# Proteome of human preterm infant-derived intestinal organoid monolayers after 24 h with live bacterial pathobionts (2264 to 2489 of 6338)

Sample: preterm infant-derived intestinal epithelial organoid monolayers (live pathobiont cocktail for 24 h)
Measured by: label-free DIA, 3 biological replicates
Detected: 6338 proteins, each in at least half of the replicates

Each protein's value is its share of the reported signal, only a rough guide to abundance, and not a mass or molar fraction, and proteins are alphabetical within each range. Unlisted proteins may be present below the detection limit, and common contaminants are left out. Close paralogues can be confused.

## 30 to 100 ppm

| gene name | accession | description |
| --- | --- | --- |
| ABRAXAS2 | Q15018 | BRISC complex subunit Abraxas 2 |
| ADAM9 | Q13443 | Disintegrin and metalloproteinase domain-containing protein 9 |
| ALDH16A1 | Q8IZ83 | Aldehyde dehydrogenase family 16 member A1 |
| ALG2 | Q9H553 | Alpha-1,3/1,6-mannosyltransferase ALG2 |
| ANGPTL4 | Q9BY76 | Angiopoietin-related protein 4 |
| ARAF | P10398 | Serine/threonine-protein kinase A-Raf |
| ARHGAP35 | Q9NRY4 | Rho GTPase-activating protein 35 |
| ARSL | P51690 | Arylsulfatase L |
| ASCC1 | Q8N9N2 | Activating signal cointegrator 1 complex subunit 1 |
| ATP8B1 | O43520 | Phospholipid-transporting ATPase IC |
| ATXN2L | Q8WWM7 | Ataxin-2-like protein |
| BCLAF1 | Q9NYF8 | Bcl-2-associated transcription factor 1 |
| CA13 | Q8N1Q1 | Carbonic anhydrase 13 |
| CCNY | Q8ND76 | Cyclin-Y |
| CDC5L | Q99459 | Cell division cycle 5-like protein |
| CEMIP2 | Q9UHN6 | Cell surface hyaluronidase CEMIP2 |
| COG2 | Q14746 | Conserved oligomeric Golgi complex subunit 2 |
| COPG2 | Q9UBF2 | Coatomer subunit gamma-2 |
| COPS4 | Q9BT78 | COP9 signalosome complex subunit 4 |
| CRYBG1 | Q9Y4K1 | Beta/gamma crystallin domain-containing protein 1 |
| CZIB | Q9NWV4 | CXXC motif containing zinc binding protein |
| DAP3 | P51398 | Small ribosomal subunit protein mS29 |
| DARS2 | Q6PI48 | Aspartate--tRNA ligase, mitochondrial |
| DCTD | P32321 | Deoxycytidylate deaminase |
| DDX19A/DDX19B | Q9NUU7 | ATP-dependent RNA helicase DDX19A |
| DNM3 | Q9UQ16 | Dynamin-3 |
| ECHDC2 | Q86YB7 | Enoyl-CoA hydratase domain-containing protein 2, mitochondrial |
| EGLN1 | Q9GZT9 | Egl nine homolog 1 |
| EIF1AY/EIF1AX | O14602 | Eukaryotic translation initiation factor 1A, Y-chromosomal |
| ERH | P84090 | Enhancer of rudimentary homolog |
| EXOC7 | Q9UPT5 | Exocyst complex component 7 |
| FADS2 | O95864 | Acyl-CoA 6-desaturase |
| FAM3D | Q96BQ1 | Protein FAM3D |
| FBLIM1 | Q8WUP2 | Filamin-binding LIM protein 1 |
| GATM | P50440 | Glycine amidinotransferase, mitochondrial |
| GCLC | P48506 | Glutamate--cysteine ligase catalytic subunit |
| GFER | P55789 | FAD-linked sulfhydryl oxidase ALR |
| GLCE | O94923 | D-glucuronyl C5-epimerase |
| GMFB | P60983 | Glia maturation factor beta |
| H1-10 | Q92522 | Histone H1.10 |
| HDHD2 | Q9H0R4 | Haloacid dehalogenase-like hydrolase domain-containing protein 2 |
| HLA-G | P17693 | HLA class I histocompatibility antigen, alpha chain G |
| HSD17B7 | P56937 | 3-keto-steroid reductase/17-beta-hydroxysteroid dehydrogenase 7 |
| IGFBP3 | P17936 | Insulin-like growth factor-binding protein 3 |
| KALRN | O60229 | Kalirin |
| KHK | P50053 | Ketohexokinase |
| KRAS | P01116 | GTPase KRas |
| LNPEP | Q9UIQ6 | Leucyl-cystinyl aminopeptidase |
| LSM6 | P62312 | U6 snRNA-associated Sm-like protein LSm6 |
| MAP2K3 | P46734 | Dual specificity mitogen-activated protein kinase kinase 3 |
| MAP7 | Q14244 | Ensconsin |
| MARK2 | Q7KZI7 | Serine/threonine-protein kinase MARK2 |
| MINPP1 | Q9UNW1 | Multiple inositol polyphosphate phosphatase 1 |
| MRPS23 | Q9Y3D9 | Small ribosomal subunit protein mS23 |
| NDUFA7 | O95182 | NADH dehydrogenase [ubiquinone] 1 alpha subcomplex subunit 7 |
| NDUFV3 | P56181 | NADH dehydrogenase [ubiquinone] flavoprotein 3, mitochondrial |
| NPC1 | O15118 | NPC intracellular cholesterol transporter 1 |
| NRAS | P01111 | GTPase NRas |
| OSBPL9 | Q96SU4 | Oxysterol-binding protein-related protein 9 |
| PABPC4 | Q13310 | Polyadenylate-binding protein 4 |
| PAFAH2 | Q99487 | Platelet-activating factor acetylhydrolase 2, cytoplasmic |
| PEF1 | Q9UBV8 | Peflin |
| PIGK | Q92643 | GPI-anchor transamidase |
| PKLR | P30613 | Pyruvate kinase PKLR |
| PMPCA | Q10713 | Mitochondrial-processing peptidase subunit alpha |
| PPAT | Q06203 | Amidophosphoribosyltransferase |
| PSPC1 | Q8WXF1 | Paraspeckle component 1 |
| PTPN1 | P18031 | Tyrosine-protein phosphatase non-receptor type 1 |
| RAB27B | O00194 | Ras-related protein Rab-27B |
| RAB4A | P20338 | Ras-related protein Rab-4A |
| RABGGTA | Q92696 | Geranylgeranyl transferase type-2 subunit alpha |
| RAC2 | P15153 | Ras-related C3 botulinum toxin substrate 2 |
| RNASET2 | O00584 | Ribonuclease T2 |
| SARS2 | Q9NP81 | Serine--tRNA ligase, mitochondrial |
| SCARB1 | Q8WTV0 | Scavenger receptor class B member 1 |
| SDHD | O14521 | Succinate dehydrogenase [ubiquinone] cytochrome b small subunit, mitochondrial |
| SEMA4B | Q9NPR2 | Semaphorin-4B |
| SF3A1 | Q15459 | Splicing factor 3A subunit 1 |
| SLC17A5 | Q9NRA2 | Sialin |
| SLC1A5 | Q15758 | Neutral amino acid transporter B(0) |
| SMPD3 | Q9NY59 | Sphingomyelin phosphodiesterase 3 |
| SNX5 | Q9Y5X3 | Sorting nexin-5 |
| SRPRB | Q9Y5M8 | Signal recognition particle receptor subunit beta |
| STRN | O43815 | Striatin |
| TAOK1/TAOK3 | Q7L7X3 | Serine/threonine-protein kinase TAO1 |
| TBC1D23 | Q9NUY8 | TBC1 domain family member 23 |
| TCIRG1 | Q13488 | V-type proton ATPase 116 kDa subunit a 3 |
| TPR | P12270 | Nucleoprotein TPR |
| TUBAL3 | A6NHL2 | Tubulin alpha chain-like 3 |
| UBA5 | Q9GZZ9 | Ubiquitin-like modifier-activating enzyme 5 |
| UBE2O | Q9C0C9 | (E3-independent) E2 ubiquitin-conjugating enzyme |
| VBP1 | P61758 | Prefoldin subunit 3 |
| VKORC1L1 | Q8N0U8 | Vitamin K epoxide reductase complex subunit 1-like protein 1 |
| VPS28 | Q9UK41 | Vacuolar protein sorting-associated protein 28 homolog |
| WDR11 | Q9BZH6 | WD repeat-containing protein 11 |

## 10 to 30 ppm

| symbol | protein id | protein |
| --- | --- | --- |
| A1CF | Q9NQ94 | APOBEC1 complementation factor |
| ACAP2 | Q15057 | Arf-GAP with coiled-coil, ANK repeat and PH domain-containing protein 2 |
| ACOT8 | O14734 | Acyl-coenzyme A thioesterase 8 |
| ACP2 | P11117 | Lysosomal acid phosphatase |
| ACY3 | Q96HD9 | N-acyl-aromatic-L-amino acid amidohydrolase (carboxylate-forming) |
| ADPGK | Q9BRR6 | ADP-dependent glucokinase |
| AIG1 | Q9NVV5 | Androgen-induced gene 1 protein |
| ALAS1 | P13196 | 5-aminolevulinate synthase, non-specific, mitochondrial |
| ARAP1 | Q96P48 | Arf-GAP with Rho-GAP domain, ANK repeat and PH domain-containing protein 1 |
| ARMT1 | Q9H993 | Damage-control phosphatase ARMT1 |
| ATG3 | Q9NT62 | Ubiquitin-like-conjugating enzyme ATG3 |
| ATL2 | Q8NHH9 | Atlastin-2 |
| ATP2C1 | P98194 | Calcium-transporting ATPase type 2C member 1 |
| BCL10 | O95999 | B-cell lymphoma/leukemia 10 |
| BIN1 | O00499 | Myc box-dependent-interacting protein 1 |
| BNIP1 | Q12981 | Vesicle transport protein SEC20 |
| BOP1 | Q14137 | Ribosome biogenesis protein BOP1 |
| CARM1 | Q86X55 | Histone-arginine methyltransferase CARM1 |
| CARS2 | Q9HA77 | Probable cysteine--tRNA ligase, mitochondrial |
| CCAR1 | Q8IX12 | Cell division cycle and apoptosis regulator protein 1 |
| CDS2 | O95674 | Phosphatidate cytidylyltransferase 2 |
| CIAO2A | Q9H5X1 | Cytosolic iron-sulfur assembly component 2A |
| CLYBL | Q8N0X4 | Citramalyl-CoA lyase, mitochondrial |
| COMTD1 | Q86VU5 | Catechol O-methyltransferase domain-containing protein 1 |
| COQ9 | O75208 | Ubiquinone biosynthesis protein COQ9, mitochondrial |
| COX7A2L | O14548 | Cytochrome c oxidase subunit 7A2-like, mitochondrial |
| CTBP1 | Q13363 | C-terminal-binding protein 1 |
| CTNNBL1 | Q8WYA6 | Beta-catenin-like protein 1 |
| CYP20A1 | Q6UW02 | Cytochrome P450 20A1 |
| CYTH2 | Q99418 | Cytohesin-2 |
| DCTPP1 | Q9H773 | dCTP pyrophosphatase 1 |
| DHRS7B | Q6IAN0 | Dehydrogenase/reductase SDR family member 7B |
| DPP9 | Q86TI2 | Dipeptidyl peptidase 9 |
| ENOPH1 | Q9UHY7 | Enolase-phosphatase E1 |
| EPS15 | P42566 | Epidermal growth factor receptor substrate 15 |
| FUCA2 | Q9BTY2 | Plasma alpha-L-fucosidase |
| GALNT12 | Q8IXK2 | Polypeptide N-acetylgalactosaminyltransferase 12 |
| GBA1 | P04062 | Lysosomal acid glucosylceramidase |
| GCC2 | Q8IWJ2 | GRIP and coiled-coil domain-containing protein 2 |
| GGH | Q92820 | Gamma-glutamyl hydrolase |
| GOSR1 | O95249 | Golgi SNAP receptor complex member 1 |
| GPT2 | Q8TD30 | Alanine aminotransferase 2 |
| HECTD3 | Q5T447 | E3 ubiquitin-protein ligase HECTD3 |
| HMGB3 | O15347 | High mobility group protein B3 |
| HOOK1 | Q9UJC3 | Protein Hook homolog 1 |
| ITM2B | Q9Y287 | Integral membrane protein 2B |
| ITPRID2 | P28290 | Protein ITPRID2 |
| JPT2 | Q9H910 | Jupiter microtubule associated homolog 2 |
| KDM1A | O60341 | Lysine-specific histone demethylase 1A |
| KPNA3 | O00505 | Importin subunit alpha-4 |
| MAIP1 | Q8WWC4 | m-AAA protease-interacting protein 1, mitochondrial |
| MAP2K4 | P45985 | Dual specificity mitogen-activated protein kinase kinase 4 |
| MAP3K9 | P80192 | Mitogen-activated protein kinase kinase kinase 9 |
| MAPK13 | O15264 | Mitogen-activated protein kinase 13 |
| MCCC2 | Q9HCC0 | Methylcrotonoyl-CoA carboxylase beta chain, mitochondrial |
| MICAL1 | Q8TDZ2 | [F-actin]-monooxygenase MICAL1 |
| MRPL22 | Q9NWU5 | Large ribosomal subunit protein uL22m |
| MRPS28 | Q9Y2Q9 | Small ribosomal subunit protein bS1m |
| MYG1 | Q9HB07 | MYG1 exonuclease |
| NAA50 | Q9GZZ1 | N-alpha-acetyltransferase 50 |
| NAAA | Q02083 | N-acylethanolamine-hydrolyzing acid amidase |
| NDUFAF3 | Q9BU61 | NADH dehydrogenase [ubiquinone] 1 alpha subcomplex assembly factor 3 |
| NDUFB7 | P17568 | NADH dehydrogenase [ubiquinone] 1 beta subcomplex subunit 7 |
| NEDD4 | P46934 | E3 ubiquitin-protein ligase NEDD4 |
| NFU1 | Q9UMS0 | NFU1 iron-sulfur cluster scaffold homolog, mitochondrial |
| NLN | Q9BYT8 | Neurolysin, mitochondrial |
| NR2F6 | P10588 | Nuclear receptor subfamily 2 group F member 6 |
| NUDT19 | A8MXV4 | Acyl-coenzyme A diphosphatase NUDT19 |
| NUDT4 | Q9NZJ9 | Diphosphoinositol polyphosphate phosphohydrolase 2 |
| OAS1 | P00973 | 2'-5'-oligoadenylate synthase 1 |
| OGA | O60502 | Protein O-GlcNAcase |
| P2RX4 | Q99571 | P2X purinoceptor 4 |
| PAIP1 | Q9H074 | Polyadenylate-binding protein-interacting protein 1 |
| PAK3/PAK1 | O75914 | Serine/threonine-protein kinase PAK 3 |
| PCNA | P12004 | Proliferating cell nuclear antigen |
| PDXP | Q96GD0 | Chronophin |
| PEX11B | O96011 | Peroxisomal membrane protein 11B |
| PIGT | Q969N2 | GPI-anchor transamidase component PIGT |
| PLAA | Q9Y263 | Phospholipase A-2-activating protein |
| PLCG2 | P16885 | 1-phosphatidylinositol 4,5-bisphosphate phosphodiesterase gamma-2 |
| PLEKHG3 | A1L390 | Pleckstrin homology domain-containing family G member 3 |
| PLSCR1 | O15162 | Phospholipid scramblase 1 |
| PPM1A | P35813 | Protein phosphatase 1A |
| PPP1R14D | Q9NXH3 | Protein phosphatase 1 regulatory subunit 14D |
| PPP4R1 | Q8TF05 | Serine/threonine-protein phosphatase 4 regulatory subunit 1 |
| PRKCI | P41743 | Protein kinase C iota type |
| PRUNE1 | Q86TP1 | Exopolyphosphatase PRUNE1 |
| PTPN11 | Q06124 | Tyrosine-protein phosphatase non-receptor type 11 |
| PUDP | Q08623 | Pseudouridine-5'-phosphatase |
| RAB3GAP2 | Q9H2M9 | Rab3 GTPase-activating protein non-catalytic subunit |
| RABAC1 | Q9UI14 | Prenylated Rab acceptor protein 1 |
| RAE1 | P78406 | mRNA export factor RAE1 |
| RANBP2 | P49792 | E3 SUMO-protein ligase RanBP2 |
| RAP2B/RAP2C | P61225 | Ras-related protein Rap-2b |
| RBKS | Q9H477 | Ribokinase |
| RCC2 | Q9P258 | Protein RCC2 |
| RDH14 | Q9HBH5 | Retinol dehydrogenase 14 |
| RFT1 | Q96AA3 | Man(5)GlcNAc(2)-PP-dolichol translocation protein RFT1 |
| RNF181 | Q9P0P0 | E3 ubiquitin-protein ligase RNF181 |
| RP2 | O75695 | Protein XRP2 |
| RPE | Q96AT9 | Ribulose-phosphate 3-epimerase |
| SAE1 | Q9UBE0 | SUMO-activating enzyme subunit 1 |
| SAT2 | Q96F10 | Thialysine N-epsilon-acetyltransferase |
| SCO1 | O75880 | Protein SCO1 homolog, mitochondrial |
| SEC16A | O15027 | Protein transport protein Sec16A |
| SEPHS2 | Q99611 | Selenide, water dikinase 2 |
| SFXN2 | Q96NB2 | Sideroflexin-2 |
| SLC15A1 | P46059 | Solute carrier family 15 member 1 |
| SLC25A22 | Q9H936 | Mitochondrial glutamate carrier 1 |
| SLC37A4 | O43826 | Glucose-6-phosphate exchanger SLC37A4 |
| SLC44A1 | Q8WWI5 | Choline transporter-like protein 1 |
| SLC4A4 | Q9Y6R1 | Electrogenic sodium bicarbonate cotransporter 1 |
| SMAP1 | Q8IYB5 | Stromal membrane-associated protein 1 |
| SMU1 | Q2TAY7 | WD40 repeat-containing protein SMU1 |
| SNRPB2 | P08579 | U2 small nuclear ribonucleoprotein B'' |
| SRRM1 | Q8IYB3 | Serine/arginine repetitive matrix protein 1 |
| SRRM2 | Q9UQ35 | Serine/arginine repetitive matrix protein 2 |
| STAU1 | O95793 | Double-stranded RNA-binding protein Staufen homolog 1 |
| STXBP5 | Q5T5C0 | Syntaxin-binding protein 5 |
| SUPT16H | Q9Y5B9 | FACT complex subunit SPT16 |
| SYNRG | Q9UMZ2 | Synergin gamma |
| TAOK3 | Q9H2K8 | Serine/threonine-protein kinase TAO3 |
| TIPRL | O75663 | TIP41-like protein |
| TMED1 | Q13445 | Transmembrane emp24 domain-containing protein 1 |
| TMEM115 | Q12893 | Transmembrane protein 115 |
| TMEM214 | Q6NUQ4 | Transmembrane protein 214 |
| TMEM30B | Q3MIR4 | Cell cycle control protein 50B |
| TMEM68 | Q96MH6 | DGAT1/2-independent enzyme synthesizing storage lipids |
| TMEM87B | Q96K49 | Transmembrane protein 87B |
| TNIK | Q9UKE5 | TRAF2 and NCK-interacting protein kinase |
| UNC45A | Q9H3U1 | Protein unc-45 homolog A |